# Drosophila melanogaster Rpt2, 26S proteasome regulatory subunit 4

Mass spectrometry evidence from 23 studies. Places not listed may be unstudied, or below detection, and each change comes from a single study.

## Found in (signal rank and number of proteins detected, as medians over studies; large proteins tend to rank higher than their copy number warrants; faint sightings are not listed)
preblastoderm embryo extract — rank 120 of 2500 (1 study)
prepupa — rank 280 of 6900 (1 study)
testis — rank 250 of 5700 (1 study)
embryo — rank 160 of 1600 (1 study)
S2R+ cells — rank 330 of 4200 (1 study)
larva — rank 460 of 5100 (2 studies, 240 to 680)
S2 cells (Drosophila melanogaster with Cricket paralysis virus) — rank 320 of 1400 (1 study)
S2 cells — rank 320 of 1400 (1 study)
head — rank 730 of 4600 (4 studies, 200 to 1100)
whole body — rank 740 of 3100 (3 studies, 380 to 850)
flight muscle — rank 630 of 2200 (1 study)
male accessory gland — rank 520 of 1500 (1 study)
midgut — rank 520 of 1400 (3 studies, 420 to 640)
trachea — rank 460 of 700 (1 study)
female reproductive tract — rank 720 of 1700 (1 study)

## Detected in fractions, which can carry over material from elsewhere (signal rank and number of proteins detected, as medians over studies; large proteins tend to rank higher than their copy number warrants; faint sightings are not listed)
L2-4 cells, cytoplasm — rank 290 of 3300 (1 study)
L2-4 cells, membranes — rank 390 of 3900 (1 study)
L2-4 cells, soluble nuclear extract — rank 510 of 3800 (1 study)
brain, mitochondria — rank 460 of 2000 (1 study)
L2-4 cells, chromatin — rank 610 of 3400 (1 study)
S2 cells, lipid droplets — rank 910 of 4100 (1 study)
L2-4 cells, final pellet — rank 840 of 3300 (1 study)

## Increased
salm knockdown vs wild type, in indirect flight muscles of adult Drosophila melanogaster: 1.6x (n=2)

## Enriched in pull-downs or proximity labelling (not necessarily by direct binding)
anti-dCoREST pull-down vs IgG control, in anti-dCoREST pull-downs from nuclear extracts of Drosophila melanogaster S2 cells: quantified only in anti-dCoREST (n=4)